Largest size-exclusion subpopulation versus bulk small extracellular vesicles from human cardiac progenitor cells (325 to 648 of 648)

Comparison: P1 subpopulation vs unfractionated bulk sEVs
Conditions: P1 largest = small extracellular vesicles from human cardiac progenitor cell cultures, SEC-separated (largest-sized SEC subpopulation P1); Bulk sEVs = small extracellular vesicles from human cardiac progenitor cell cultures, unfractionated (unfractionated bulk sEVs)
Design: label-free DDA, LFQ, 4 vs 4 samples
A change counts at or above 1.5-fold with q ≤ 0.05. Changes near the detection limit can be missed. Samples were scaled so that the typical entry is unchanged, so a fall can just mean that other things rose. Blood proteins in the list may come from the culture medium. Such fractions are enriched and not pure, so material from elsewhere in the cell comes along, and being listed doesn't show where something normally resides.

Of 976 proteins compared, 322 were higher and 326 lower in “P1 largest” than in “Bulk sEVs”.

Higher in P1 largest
symbol	protein id	factor	consistent replicates
VCAN	P13611	2.5-fold	4/4
ECE1	P42892	2.5-fold	4/4
GNB1	P62873	2.5-fold	4/4
TXNRD1	Q16881	2.5-fold	4/4
SLC4A7	Q9Y6M7	2.5-fold	4/4
SLC7A1	P30825	2.5-fold	4/4
NT5E	P21589	2.5-fold	4/4
RHOC	P08134	2.5-fold	4/4
RAC1/RAC3	P63000	2.5-fold	4/4
SH3BGRL3	Q9H299	2.5-fold	4/4
EZR	P15311	2.5-fold	4/4
NME1	P15531	2.5-fold	4/4
ITGB1	P05556	2.5-fold	4/4
CD200	P41217	2.5-fold	4/4
SLC1A4	P43007	2.5-fold	4/4
MEAK7	Q6P9B6	2.5-fold	4/4
SLC16A3	O15427	2.4-fold	4/4
RAB10	P61026	2.4-fold	4/4
LIX1L	Q8IVB5	2.4-fold	4/4
ANXA5	P08758	2.4-fold	4/4
CSTB	P04080	2.4-fold	4/4
B2M	P61769	2.4-fold	4/4
CHMP6	Q96FZ7	2.4-fold	4/4
HLA-A	P04439	2.4-fold	4/4
CD59	P13987	2.4-fold	4/4
RHOA	P61586	2.4-fold	4/4
STIP1	P31948	2.4-fold	4/4
NME2/NME2P1	P22392	2.4-fold	4/4
ALCAM	Q13740	2.4-fold	4/4
CLIC4	Q9Y696	2.4-fold	4/4
RAB18	Q9NP72	2.4-fold	4/4
SLC39A14	Q15043	2.4-fold	4/4
EPHA2	P29317	2.4-fold	4/4
ARHGDIB	P52566	2.3-fold	4/4
RRAS2	P62070	2.3-fold	4/4
TPBG	Q13641	2.3-fold	4/4
STK24	Q9Y6E0	2.3-fold	4/4
YWHAH	Q04917	2.3-fold	4/4
F3	P13726	2.3-fold	4/4
CHMP4B	Q9H444	2.3-fold	4/4
KIRREL1	Q96J84	2.3-fold	4/4
GDI2	P50395	2.3-fold	4/4
CAPN5	O15484	2.3-fold	4/4
ALDOA	P04075	2.3-fold	4/4
ANXA3	P12429	2.3-fold	4/4
PPIA	P62937	2.3-fold	4/4
GNG10	P50151	2.3-fold	4/4
MIF	P14174	2.3-fold	4/4
ABCA1	O95477	2.3-fold	4/4
ADD1	P35611	2.3-fold	4/4
ITGB5	P18084	2.3-fold	4/4
RAB27A	P51159	2.3-fold	4/4
ITGA3	P26006	2.3-fold	4/4
ITGA4	P13612	2.3-fold	4/4
CD276	Q5ZPR3	2.3-fold	4/4
TPI1	P60174	2.3-fold	4/4
RRAS	P10301	2.3-fold	4/4
CTNNA1	P35221	2.2-fold	4/4
ITGAV	P06756	2.2-fold	4/4
ITCH	Q96J02	2.2-fold	4/4
RAB31	Q13636	2.2-fold	4/4
MAP4K4	O95819	2.2-fold	4/4
YWHAB	P31946	2.2-fold	4/4
RAB8A	P61006	2.2-fold	4/4
TNFRSF10B	O14763	2.2-fold	4/4
ENO1	P06733	2.2-fold	4/4
NPTN	Q9Y639	2.2-fold	4/4
GOLGA7	Q7Z5G4	2.2-fold	4/4
RAP1B/RAP1BL	P61224	2.2-fold	4/4
CD109	Q6YHK3	2.2-fold	4/4
ABI1	Q8IZP0	2.2-fold	4/4
MMP14	P50281	2.2-fold	4/4
TXN	P10599	2.1-fold	4/4
CSRP1	P21291	2.1-fold	4/4
CLIC1	O00299	2.1-fold	4/4
YWHAG	P61981	2.1-fold	4/4
HAPLN1	P10915	2.1-fold	4/4
GPI	P06744	2.1-fold	4/4
TGFB1I1	O43294	2.1-fold	4/4
CPNE3	O75131	2.1-fold	4/4
SLC44A1	Q8WWI5	2.1-fold	4/4
EHD4	Q9H223	2.1-fold	4/4
RAP2C	Q9Y3L5	2.1-fold	4/4
RAB11B/RAB11A	Q15907	2.1-fold	4/4
IL6ST	P40189	2.1-fold	4/4
YWHAZ	P63104	2.1-fold	4/4
PDCD10	Q9BUL8	2.1-fold	4/4
TAGLN	Q01995	2.1-fold	4/4
THY1	P04216	2.1-fold	4/4
UBE2V1	Q13404	2.1-fold	4/4
CDC42	P60953	2.1-fold	4/4
HEG1	Q9ULI3	2.1-fold	4/4
S100A10	P60903	2.1-fold	4/4
HYCC1	Q9BYI3	2.1-fold	4/4
SLC38A2	Q96QD8	2.1-fold	4/4
NRP1	O14786	2.1-fold	4/4
EFNB1	P98172	2.1-fold	4/4
LASP1	Q14847	2.1-fold	4/4
AHNAK	Q09666	2.1-fold	4/4
CDH2	P19022	2.1-fold	4/4
SNX33	Q8WV41	2.1-fold	2/2
MOXD1	Q6UVY6	2-fold	4/4
GLIPR2	Q9H4G4	2-fold	4/4
RAB34	Q9BZG1	2-fold	4/4
FAM234A	Q9H0X4	2-fold	4/4
WDR1	O75083	2-fold	4/4
CDH13	P55290	2-fold	4/4
EPHB4	P54760	2-fold	4/4
TOM1	O60784	2-fold	4/4
CD99	P14209	2-fold	4/4
RAP2B	P61225	2-fold	4/4
RAB7A	P51149	2-fold	4/4
GPRC5B	Q9NZH0	2-fold	4/4
CYFIP1	Q7L576	2-fold	4/4
LGALS1	P09382	1.9-fold	4/4
RAB6A/RAB6B	P20340	1.9-fold	4/4
ICAM1	P05362	1.9-fold	4/4
RAB21	Q9UL25	1.9-fold	4/4
ANXA7	P20073	1.9-fold	4/4
CHMP1B	Q7LBR1	1.9-fold	4/4
EHD1	Q9H4M9	1.9-fold	4/4
VPS4B	O75351	1.9-fold	4/4
PSAT1	Q9Y617	1.9-fold	4/4
NOTCH2	Q04721	1.9-fold	4/4
CD44	P16070	1.9-fold	4/4
RAB5C	P51148	1.9-fold	4/4
PGAM1/PGAM2	P18669	1.9-fold	4/4
EHD2	Q9NZN4	1.9-fold	4/4
FARSA	Q9Y285	1.8-fold	3/3
VASP	P50552	1.8-fold	4/4
ITGA5	P08648	1.8-fold	4/4
GPRC5A	Q8NFJ5	1.8-fold	4/4
SCARB1	Q8WTV0	1.8-fold	4/4
NCKAP1	Q9Y2A7	1.8-fold	4/4
CTNNB1	P35222	1.8-fold	4/4
SRI	P30626	1.8-fold	4/4
FSCN1	Q16658	1.8-fold	4/4
JUP	P14923	1.8-fold	4/4
STXBP2	Q15833	1.8-fold	4/4
IST1	P53990	1.8-fold	4/4
ADAM17	P78536	1.8-fold	4/4
LIMS1	P48059	1.8-fold	4/4
FABP5	Q01469	1.8-fold	4/4
EVA1A	Q9H8M9	1.7-fold	4/4
LDHA	P00338	1.7-fold	4/4
RNH1	P13489	1.7-fold	4/4
DIP2B	Q9P265	1.7-fold	4/4
LHFPL2	Q6ZUX7	1.7-fold	4/4
RAB1B	Q9H0U4	1.7-fold	4/4
ESD	P10768	1.7-fold	4/4
YWHAQ	P27348	1.7-fold	4/4
ARF6	P62330	1.7-fold	4/4
GGT5	P36269	1.7-fold	4/4
TFPI	P10646	1.7-fold	4/4
WASF2	Q9Y6W5	1.7-fold	4/4
CHMP5	Q9NZZ3	1.7-fold	4/4
RAB2A/RAB2B	P61019	1.6-fold	4/4
CHMP2A	O43633	1.6-fold	4/4
CCNY	Q8ND76	1.6-fold	4/4
MYRF	Q9Y2G1	1.6-fold	4/4
ARHGDIA	P52565	1.6-fold	4/4
RAB1A	P62820	1.6-fold	4/4
IGSF8	Q969P0	1.6-fold	4/4
MFGE8	Q08431	1.6-fold	4/4
TAGLN2	P37802	1.6-fold	4/4
CLEC14A	Q86T13	1.6-fold	4/4
TOLLIP	Q9H0E2	1.6-fold	4/4
TBCB	Q99426	1.6-fold	4/4
GSTP1	P09211	1.5-fold	4/4
CD81	P60033	1.5-fold	4/4
TFRC	P02786	1.5-fold	4/4
PLS3	P13797	1.5-fold	4/4

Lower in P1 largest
gene	accession	factor	consistent replicates
CLTA	P09496	2.4-fold	4/4
HHIP	Q96QV1	2.4-fold	4/4
CSE1L	P55060	2.4-fold	4/4
DMBT1	Q9UGM3	2.4-fold	4/4
RPL30	P62888	2.4-fold	3/3
VIM	P08670	2.4-fold	4/4
EIF3L	Q9Y262	2.4-fold	4/4
SERPINE2	P07093	2.4-fold	4/4
MATN3	O15232	2.4-fold	2/2
RPS6	P62753	2.3-fold	4/4
RPL13A	P40429	2.3-fold	3/3
PSMC4	P43686	2.3-fold	4/4
RPS3A	P61247	2.3-fold	4/4
RPS27L	Q71UM5	2.3-fold	4/4
OLFML3	Q9NRN5	2.3-fold	4/4
PYGB	P11216	2.3-fold	4/4
RPS3	P23396	2.3-fold	4/4
PRMT1	Q99873	2.3-fold	2/2
MGAT4B	Q9UQ53	2.3-fold	4/4
HTRA1	Q92743	2.2-fold	4/4
P3H1	Q32P28	2.2-fold	4/4
LMNA	P02545	2.2-fold	4/4
CLSTN1	O94985	2.2-fold	4/4
FBLN2	P98095	2.2-fold	4/4
TIMP1	P01033	2.2-fold	4/4
USP47	Q96K76	2.2-fold	2/2
ILF2	Q12905	2.2-fold	3/3
MFAP2	P55001	2.2-fold	4/4
RPL12	P30050	2.2-fold	4/4
RPL19	P84098	2.2-fold	4/4
COPB2	P35606	2.1-fold	4/4
OAF	Q86UD1	2.1-fold	3/3
PLSCR3	Q9NRY6	2.1-fold	4/4
RPS4X	P62701	2.1-fold	4/4
EIF3C/EIF3CL	Q99613	2.1-fold	4/4
EIF3K	Q9UBQ5	2.1-fold	3/3
ITM2B	Q9Y287	2.1-fold	4/4
DNM1L	O00429	2.1-fold	4/4
QSOX2	Q6ZRP7	2.1-fold	4/4
EIF3A	Q14152	2.1-fold	4/4
INHBA	P08476	2.1-fold	4/4
TYMP	P19971	2.1-fold	2/2
ARCN1	P48444	2.1-fold	4/4
HNRNPK	P61978	2.1-fold	4/4
COPZ1	P61923	2-fold	4/4
FARSB	Q9NSD9	2-fold	3/3
WNT5A	P41221	2-fold	4/4
EIF2S3/EIF2S3B	P41091	2-fold	4/4
RPS7	P62081	2-fold	4/4
G3BP1	Q13283	2-fold	4/4
AHSA1	O95433	2-fold	4/4
MMP1	P03956	2-fold	2/2
RPS15A	P62244	2-fold	4/4
PSMD7	P51665	2-fold	4/4
COPG1	Q9Y678	2-fold	4/4
RPS16	P62249	2-fold	4/4
USO1	O60763	2-fold	4/4
CLU	P10909	1.9-fold	4/4
NAMPT	P43490	1.9-fold	4/4
EPRS1	P07814	1.9-fold	4/4
SDCBP	O00560	1.9-fold	4/4
EIF3M	Q7L2H7	1.9-fold	3/3
SRSF3	P84103	1.9-fold	2/2
KRT18	P05783	1.9-fold	4/4
ARHGAP1	Q07960	1.9-fold	4/4
RPS11	P62280	1.9-fold	4/4
XPO1	O14980	1.9-fold	4/4
PSMD13	Q9UNM6	1.9-fold	4/4
RPS14	P62263	1.9-fold	4/4
RPL8	P62917	1.9-fold	4/4
ATXN10	Q9UBB4	1.9-fold	2/2
DCTN1	Q14203	1.9-fold	4/4
FLNB	O75369	1.9-fold	4/4
EIF3F	O00303	1.9-fold	3/3
RPL27A	P46776	1.9-fold	4/4
PDCD6IP	Q8WUM4	1.9-fold	4/4
SEPTIN11	Q9NVA2	1.9-fold	4/4
IPO9	Q96P70	1.8-fold	4/4
EIF3E	P60228	1.8-fold	3/3
RPL13	P26373	1.8-fold	4/4
RPS13	P62277	1.8-fold	4/4
GALNT6	Q8NCL4	1.8-fold	2/2
TCP1	P17987	1.8-fold	4/4
VPS37B	Q9H9H4	1.8-fold	4/4
PSMD2	Q13200	1.8-fold	4/4
DYNC1H1	Q14204	1.8-fold	4/4
KARS1	Q15046	1.8-fold	3/3
PSMD3	O43242	1.8-fold	4/4
RPSA	P08865	1.8-fold	4/4
SEPTIN2	Q15019	1.8-fold	4/4
PSMD11	O00231	1.8-fold	4/4
PSMC6	P62333	1.8-fold	4/4
ADSL	P30566	1.8-fold	4/4
HSP90AB1	P08238	1.8-fold	4/4
EIF2S1	P05198	1.8-fold	4/4
PSMD6	Q15008	1.8-fold	3/3
SND1	Q7KZF4	1.8-fold	4/4
RPS18	P62269	1.8-fold	4/4
RPL23	P62829	1.8-fold	4/4
C3	P01024	1.7-fold	4/4
EEF1G	P26641	1.7-fold	4/4
PSMD1	Q99460	1.7-fold	4/4
SARS1	P49591	1.7-fold	4/4
RPL10A	P62906	1.7-fold	3/3
DPYSL3	Q14195	1.7-fold	4/4
PSMD14	O00487	1.7-fold	3/3
CCT8	P50990	1.7-fold	4/4
MGAT2	Q10469	1.7-fold	3/3
CCT7	Q99832	1.7-fold	4/4
CACYBP	Q9HB71	1.7-fold	4/4
KPNA4	O00629	1.7-fold	4/4
EIF4A1	P60842	1.7-fold	4/4
PSMC3	P17980	1.7-fold	4/4
DDX1	Q92499	1.7-fold	4/4
KPNB1	Q14974	1.7-fold	4/4
ITPA	Q9BY32	1.7-fold	3/3
CDH11	P55287	1.7-fold	4/4
NAP1L4	Q99733	1.6-fold	3/3
RARS1	P54136	1.6-fold	4/4
ACTA1/ACTC1	P68133	1.6-fold	4/4
CCT6A	P40227	1.6-fold	4/4
TNPO1	Q92973	1.6-fold	4/4
GAS6	Q14393	1.6-fold	4/4
SYNCRIP/HNRNPR	O60506	1.6-fold	4/4
PSME2	Q9UL46	1.6-fold	4/4
SEC31A	O94979	1.6-fold	3/3
CCT5	P48643	1.6-fold	4/4
DPYSL2	Q16555	1.6-fold	4/4
SEPTIN9	Q9UHD8	1.6-fold	4/4
IGF2R	P11717	1.6-fold	4/4
CNN2	Q99439	1.6-fold	4/4
ETF1	P62495	1.6-fold	4/4
CAND1	Q86VP6	1.6-fold	4/4
CCT2	P78371	1.6-fold	4/4
CCT4	P50991	1.6-fold	4/4
IQGAP1	P46940	1.6-fold	4/4
PRDX6	P30041	1.6-fold	4/4
ACTR1A	P61163	1.6-fold	4/4
RPS20	P60866	1.5-fold	4/4
PYGL	P06737	1.5-fold	4/4
GALK1	P51570	1.5-fold	4/4
CCT3	P49368	1.5-fold	4/4
CDH5	P33151	1.5-fold	4/4
RACK1	P63244	1.5-fold	4/4
RANGAP1	P46060	1.5-fold	4/4
GPS1	Q13098	1.5-fold	4/4
RPL26L1/RPL26	Q9UNX3	1.5-fold	4/4
ABI3BP	Q7Z7G0	1.5-fold	4/4
ACOT7	O00154	1.5-fold	4/4
COPA	P53621	1.5-fold	4/4
EEF2	P13639	1.5-fold	4/4
UBE2K	P61086	1.5-fold	4/4